## Mus musculus Tecta (Alpha-tectorin) [O08523]

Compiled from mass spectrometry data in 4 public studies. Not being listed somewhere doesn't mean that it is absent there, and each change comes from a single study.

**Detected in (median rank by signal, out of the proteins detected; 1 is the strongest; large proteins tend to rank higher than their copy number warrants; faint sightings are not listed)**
cochlea — #100 of 1300 (1 study)
kidney tubules — #2900 of 6600 (1 study)
astrocytes — #3200 of 5500 (1 study)
kidney glomerulus — #4300 of 8800 (1 study)

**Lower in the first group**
cochleae of male BALB/c mice vs cochleae of adult male BALB/c mice; neonatal vs normal-hearing adult: 3.3× (n=3)